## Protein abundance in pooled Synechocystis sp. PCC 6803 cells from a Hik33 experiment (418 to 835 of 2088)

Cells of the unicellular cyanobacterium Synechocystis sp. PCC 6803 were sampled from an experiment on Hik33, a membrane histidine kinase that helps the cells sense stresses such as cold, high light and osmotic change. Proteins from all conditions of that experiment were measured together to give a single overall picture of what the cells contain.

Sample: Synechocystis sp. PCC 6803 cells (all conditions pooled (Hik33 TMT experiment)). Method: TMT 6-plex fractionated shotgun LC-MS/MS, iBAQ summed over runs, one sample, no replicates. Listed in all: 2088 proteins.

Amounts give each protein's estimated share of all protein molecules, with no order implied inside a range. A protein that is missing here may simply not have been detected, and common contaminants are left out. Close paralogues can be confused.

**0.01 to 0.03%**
Gene or accession	Protein
acnB	Aconitate hydratase B
acsA	Acetyl-coenzyme A synthetase
acsF1	Magnesium-protoporphyrin IX monomethyl ester [oxidative] cyclase 1
adk2	Adenylate kinase 2
alaS	Alanine--tRNA ligase
anmK	Anhydro-N-acetylmuramic acid kinase
argB	Acetylglutamate kinase
argD	Acetylornithine aminotransferase
argS	Arginine--tRNA ligase
aroA	3-phosphoshikimate 1-carboxyvinyltransferase
aroB	3-dehydroquinate synthase
arsI2/arsI1	Arsenate reductase ArsI2
asnS	Asparagine--tRNA ligase
ccmK3	Carboxysome shell protein CcmK3
chlM	Magnesium-protoporphyrin O-methyltransferase
chr1_114270	[2577417 - 2578040] 3573470 bases
chr1_22344	[503772 - 504716] 3573470 bases
cmpA	Bicarbonate-binding protein CmpA
comB	Probable 2-phosphosulfolactate phosphatase
cpcS2	Chromophore lyase CpcS/CpeS 2
cphA	Cyanophycin synthetase
cphB	Cyanophycinase
crtQ	Zeta-carotene desaturase
cysH	Phosphoadenosine 5'-phosphosulfate reductase
dapA	4-hydroxy-tetrahydrodipicolinate synthase
ddl	D-alanine--D-alanine ligase
deoC	Deoxyribose-phosphate aldolase
der	GTPase Der
dfa1	Diflavin flavoprotein A 1
dtd3	D-aminoacyl-tRNA deacylase
dxr	1-deoxy-D-xylulose 5-phosphate reductoisomerase
fabD	Malonyl CoA-acyl carrier protein transacylase
fabH	Beta-ketoacyl-[acyl-carrier-protein] synthase III
fabZ	3-hydroxyacyl-[acyl-carrier-protein] dehydratase FabZ
fbp	Fructose-1,6-bisphosphatase class 1
frmA	S-(hydroxymethyl)glutathione dehydrogenase
ftrC	Ferredoxin-thioredoxin reductase, catalytic chain
ftsH4	ATP-dependent zinc metalloprotease FtsH 4
gabD	Probable succinate-semialdehyde dehydrogenase [NADP(+)]
gap1	Glyceraldehyde-3-phosphate dehydrogenase 1
gdhA	NADP-specific glutamate dehydrogenase
ggpS	Glucosylglycerol-phosphate synthase
glgA1	Glycogen synthase 1
glmU	Bifunctional protein GlmU
gltA	Citrate synthase
gltB	Ferredoxin-dependent glutamate synthase 1
gltX	Glutamate--tRNA ligase
glyS	Glycine--tRNA ligase beta subunit
gpmI	2,3-bisphosphoglycerate-independent phosphoglycerate mutase
gpsA	Glycerol-3-phosphate dehydrogenase [NAD(P)+]
gpx1	Hydroperoxy fatty acid reductase gpx1
gshB	Glutathione synthetase
guaA	GMP synthase [glutamine-hydrolyzing]
gyrB	DNA gyrase subunit B
hemA	Glutamyl-tRNA reductase
hisD	Histidinol dehydrogenase
hisF	Imidazole glycerol phosphate synthase subunit HisF
hisH	Imidazole glycerol phosphate synthase subunit HisH
hisI	Histidine biosynthesis bifunctional protein HisIE
hisZ	ATP phosphoribosyltransferase regulatory subunit
hom	Homoserine dehydrogenase
ileS	Isoleucine--tRNA ligase
infC	Translation initiation factor IF-3
ispG	4-hydroxy-3-methylbut-2-en-1-yl diphosphate synthase (ferredoxin)
kaiB1	Circadian clock oscillator protein KaiB1
kaiC1	Circadian clock oscillator protein KaiC 1
kaiC3	Circadian clock protein KaiC3
leuC	3-isopropylmalate dehydratase large subunit
lpxA	Acyl-[acyl-carrier-protein]--UDP-N-acetylglucosamine O-acyltransferase
lysA	Diaminopimelate decarboxylase
metH	Methionine synthase
minD	Septum site-determining protein MinD
mrp	Iron-sulfur cluster carrier protein
msrA1	Peptide methionine sulfoxide reductase MsrA 1
mtnP	S-methyl-5'-thioadenosine phosphorylase
murD	UDP-N-acetylmuramoylalanine--D-glutamate ligase
murF	UDP-N-acetylmuramoyl-tripeptide--D-alanyl-D-alanine ligase
murQ	N-acetylmuramic acid 6-phosphate etherase
ndhN	NAD(P)H-quinone oxidoreductase subunit N
nhaS3	High-affinity Na(+)/H(+) antiporter NhaS3
nusG	Transcription termination/antitermination protein NusG
pbsA1	Heme oxygenase 1
pcb2_4_87	
pcyA	Phycocyanobilin:ferredoxin oxidoreductase
pdxH	Pyridoxine/pyridoxamine 5'-phosphate oxidase
petB	Cytochrome b6
petD	Cytochrome b6-f complex subunit 4
pgl	6-phosphogluconolactonase
phaA	Acetyl-CoA acetyltransferase
phaB	Acetoacetyl-CoA reductase
pheS	Phenylalanine--tRNA ligase alpha subunit
ppc	Phosphoenolpyruvate carboxylase
prfA	Peptide chain release factor 1
proA1	Gamma-glutamyl phosphate reductase 1
psbP	CyanoP
purC	Phosphoribosylaminoimidazole-succinocarboxamide synthase
purD	Phosphoribosylamine--glycine ligase
purF	Amidophosphoribosyltransferase
pyrE	Orotate phosphoribosyltransferase
pyrG	CTP synthase
pyrR	Bifunctional protein PyrR
raf1	RuBisCO accumulation factor 1
rbcR	Probable RuBisCO transcriptional regulator
rbfA	Ribosome-binding factor A
recA	Protein RecA
ribH	6,7-dimethyl-8-ribityllumazine synthase
rimO	Ribosomal protein uS12 methylthiotransferase RimO
rnhA	Ribonuclease HI
secA	Protein translocase subunit SecA
secD	Protein translocase subunit SecD
secE	Protein translocase subunit SecE
sepF	Cell division protein SepF
sir	Sulfite reductase [ferredoxin]
sll0006	
sll0036	Uncharacterized protein sll0036
sll0041	Putative methyl-accepting chemotaxis protein sll0041
sll0048	Sll0048 protein
sll0069	Sll0069 protein
sll0086	Putative arsenical pump-driving ATPase
sll0103	Uncharacterized protein sll0103
sll0136	
sll0173	Virginiamycin B lyase
sll0185	Sll0185 protein
sll0208	Aldehyde decarbonylase
sll0209	Long-chain acyl-[acyl-carrier-protein] reductase
sll0224	Sll0224 protein
sll0274	Sll0274 protein
sll0301	Sll0301 protein
sll0314	Sll0314 protein
sll0470	Sll0470 protein
sll0585	Sll0585 protein
sll0596	Sll0596 protein
sll0615	GDT1-like protein sll0615
sll0661	
sll0712	
sll0837	Sll0837 protein
sll0854	Sll0854 protein
sll0873	Carboxyaminopropylagmatine decarboxylase
sll0886	Sll0886 protein
sll0887	Sll0887 protein
sll0982	Uncharacterized thylakoid-associated protein sll0982
sll0995	Sll0995 protein
sll1021	Flotillin family inner membrane protein sll1021
sll1033	Sll1033 protein
sll1054	Sll1054 protein
sll1089	Sll1089 protein
sll1118	UPF0145 protein sll118
sll1181	
sll1182	
sll1218	
sll1223	
sll1272	Sll1272 protein
sll1273	Sll1273 protein
sll1292	CheY subfamily
sll1304	Probable ketose 3-epimerase
sll1306	Sll1306 protein
sll1315	Sll1315 protein
sll1370	
sll1380	Sll1380 protein
sll1388	Universal stress protein Sll1388
sll1390	Sll1390 protein
sll1456	Sll1456 protein
sll1526	Uncharacterized protein sll1526
sll1537	Sll1537 protein
sll1545	
sll1561	
sll1583	
sll1594	
sll1618	Sll1618 protein
sll1641	
sll1682	Alanine dehydrogenase
sll1693	Sll1693 protein
sll1735	Uncharacterized protein sll1735
sll1769	Thylakoid protein sll1769
sll1775	Sll1775 protein
sll1783	Uncharacterized protein sll1783
sll1825	Aklaviketone reductase
sll1961	Sll1961 protein
sll1979	Sll1979 protein
sll1981	
sll5059	histidine kinase
sll6017	Sll6017 protein
sll8007	DUF5615 domain-containing protein
slr0013	Slr0013 protein
slr0038	Slr0038 protein
slr0051	
slr0073	Sensory transduction histidine kinase
slr0075	Probable ATP-dependent transporter slr0075
slr0144	Slr0144 protein
slr0149	Slr0149 protein
slr0151	Slr0151 protein
slr0161	
slr0208	peptidylprolyl isomerase
slr0237	
slr0287	Slr0287 protein
slr0315	Slr0315 protein
slr0328	Putative low molecular weight protein-tyrosine-phosphatase slr0328
slr0333	Slr0333 protein
slr0334	Slr0334 protein
slr0374	Uncharacterized AAA domain-containing protein ycf46
slr0398	Slr0398 protein
slr0431	Slr0431 protein
slr0442	Slr0442 protein
slr0443	Slr0443 protein
slr0455	Slr0455 protein
slr0503	Ycf66-like protein
slr0575	Thylakoid membrane protein slr0575
slr0606	Slr0606 protein
slr0637	Slr0637 protein
slr0645	Slr0645 protein
slr0650	Slr0650 protein
slr0657	
slr0659	
slr0670	Slr0670 protein
slr0708	Slr0708 protein
slr0719	Slr0719 protein
slr0721	
slr0729	Thylakoid-associated protein slr0729
slr0731	Slr0731 protein
slr0739	
slr0809	
slr0821	Putative sulfur carrier protein slr0821
slr0825	Slr0825 protein
slr0835	
slr0841	Slr0841 protein
slr0848	Slr0848 protein
slr0852	Slr0852 protein
slr0882	Slr0882 protein
slr0912	Slr0912 protein
slr0942	Aldo/keto reductase slr0942
slr0955	Uncharacterized tRNA/rRNA methyltransferase slr0955
slr0962	Slr0962 protein
slr1037	CheY subfamily
slr1042	CheY subfamily
slr1044	
slr1046	
slr1101	Universal stress protein Slr1101
slr1103	Slr1103 protein
slr1106	
slr1116	Slr1116 protein
slr1150	Slr1150 protein
slr1223	Epimerase family protein slr1223
slr1233	
slr1266	Slr1266 protein
slr1274	
slr1301	Slr1301 protein
slr1334	Slr1334 protein
slr1338	Slr1338 protein
slr1342	Slr1342 protein
slr1362	Slr1362 protein
slr1385	Slr1385 protein
slr1406	Slr1406 protein
slr1407	Slr1407 protein
slr1410	Uncharacterized WD repeat-containing protein slr1410
slr1411	Putative nickel insertion protein
slr1417	Uncharacterized protein slr1417
slr1470	Slr1470 protein
slr1506	Slr1506 protein
slr1556	
slr1565	Uncharacterized protein slr1565
slr1573	Purine nucleoside phosphorylase slr1573
slr1616	Slr1616 protein
slr1617	Slr1617 protein
slr1618	Slr1618 protein
slr1628	Slr1628 protein
slr1658	Slr1658 protein
slr1666	
slr1668	Slr1668 protein
slr1694	Activator of photopigment and puc expression
slr1735	ABC transporter
slr1780	Ycf54-like protein
slr1796	Thylakoid membrane protein slr1796
slr1800	Slr1800 protein
slr1857	
slr1861	Slr1861 protein
slr1877	
slr1909	NarL subfamily
slr1940	Slr1940 protein
slr1949	Thylakoid membrane protein slr1949
slr2004	Slr2004 protein
slr2088	
slr2089	
slr2101	Slr2101 protein
slr2122	Slr2122 protein
slr2144	Slr2144 protein
slr5023	Slr5023 protein
slr5051	Phosphomannomutase
slr6095	site-specific DNA-methyltransferase (adenine-specific)
slr6096	Slr6096 protein
slr7060	Slr7060 protein
speB1	N(1)-aminopropylagmatine ureohydrolase
ssl0105	
ssl0259	UPF0150 protein ssl0259
ssl1046	Ssl1046 protein
ssl1377	
ssl1918	Ssl1918 protein
ssl1972	UPF0367 protein ssl1972
ssl2781	Ssl2781 protein
ssl3044	Hydrogenase component
ssl3389	
ssl3451	Ssl3451 protein
ssr1391	Ssr1391 protein
ssr1765	UPF0150 protein ssr1765
ssr2406	Ssr2406 protein
thf1	Protein Thf1
thiE	Thiamine-phosphate synthase
thrC	Threonine synthase
thrS	Threonine--tRNA ligase
thyX	Flavin-dependent thymidylate synthase
topA	DNA topoisomerase 1
trpA	Tryptophan synthase alpha chain
trpB	Tryptophan synthase beta chain
trpD	Anthranilate phosphoribosyltransferase
upp	Uracil phosphoribosyltransferase
ureA	Urease subunit gamma
ureC	Urease subunit alpha
ureG	Urease accessory protein UreG
valS	Valine--tRNA ligase
ycf3	Photosystem I assembly protein Ycf3
ycf39	Photosystem II assembly factor Ycf39

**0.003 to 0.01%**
Gene or accession	Description
bfrB	Bacterioferritin BfrB
crhR	RNA helicase CrhR
cysS	Cysteine--tRNA ligase
dfa3	Putative diflavin flavoprotein A 3
dnaK3	Chaperone protein dnaK3
dxs	1-deoxy-D-xylulose-5-phosphate synthase
flpA	Protein FLAP1 homolog A
folB	Probable dihydroneopterin aldolase
glgP	Glycogen phosphorylase
glk	Glucokinase
hemH	Ferrochelatase
ispH	4-hydroxy-3-methylbut-2-enyl diphosphate reductase
leuA	2-isopropylmalate synthase
mdh	Malate dehydrogenase
minE	Putative cell division topological specificity factor
ndbB	Demethylphylloquinone reductase NdbB
panC/cmk	Bifunctional pantoate ligase/cytidylate kinase
prmA	Ribosomal protein L11 methyltransferase
proC	Pyrroline-5-carboxylate reductase
purE	N5-carboxyaminoimidazole ribonucleotide mutase
purT	Formate-dependent phosphoribosylglycinamide formyltransferase
rpoZ	DNA-directed RNA polymerase subunit omega
rre1	Response regulator Rre1
rub	Rubredoxin
sigA	RNA polymerase sigma factor SigA
sll0042	
sll0148	Sll0148 protein
sll0167	Sll0167 protein
sll0414	Sll0414 protein
sll0487	Sll0487 protein
sll0493	Sll0493 protein
sll0872	Sll0872 protein
sll0921	NarL subfamily
sll1053	Sll1053 protein
sll1127	
sll1308	Sll1308 protein
sll1491	Uncharacterized WD repeat-containing protein sll1491
sll1515	Sll1515 protein
sll1528	Sll1528 protein
sll1581	
sll1584	Sll1584 protein
sll1625	
sll1709	
sll1734	Sll1734 protein
sll1885	Sll1885 protein
sll1940	Sll1940 protein
sll1949	Sll1949 protein
sll7044	Sll7044 protein
slr0074	Iron-sulfur cluster assembly SufBD family protein slr0074
slr0076	Iron-sulfur cluster assembly SufBD family protein slr0076
slr0201	
slr0242	
slr0338	Slr0338 protein
slr0583	Slr0583 protein
slr0609	47 kD protein
slr0613	Slr0613 protein
slr0619	Slr0619 protein
slr0624	UDP-N-acetylglucosamine 2-epimerase (non-hydrolyzing)
slr0635	Slr0635 protein
slr0782	L-amino acid dehydrogenase
slr0806	Slr0806 protein
slr0907	Slr0907 protein
slr0930	Slr0930 protein
slr1259	Slr1259 protein
slr1273	Slr1273 protein
slr1276	Slr1276 protein
slr1425	Slr1425 protein
slr1541	Slr1541 protein
slr1609	Long-chain-fatty-acid CoA ligase
slr1610	Slr1610 protein
slr1612	Slr1612 protein
slr1615	
slr1624	Slr1624 protein
slr1702	Slr1702 protein
slr1717	Uncharacterized protein slr1717
slr1732	Slr1732 protein
slr1740	Extracellular solute-binding protein
slr1768	Slr1768 protein
slr1784	
slr1915	Slr1915 protein
slr1924	D-alanyl-D-alanine carboxypeptidase
slr1926	Slr1926 protein
slr1932	Slr1932 protein
slr1975	Renin-binding protein
slr2005	Slr2005 protein
slr2048	Slr2048 protein
slr2072	
slr2143	
slr6011	Slr6011 protein
slr6012	Slr6012 protein
slr6097	Type I site-specific deoxyribonuclease
slr6110	Slr6110 protein
slr7012	Slr7012 protein
slr7061	CRISPR-associated protein TM1812
slr8022	Slr8022 protein
ssl0294	UPF0426 protein ssl0294
ssl1762	
tyrS	Tyrosine--tRNA ligase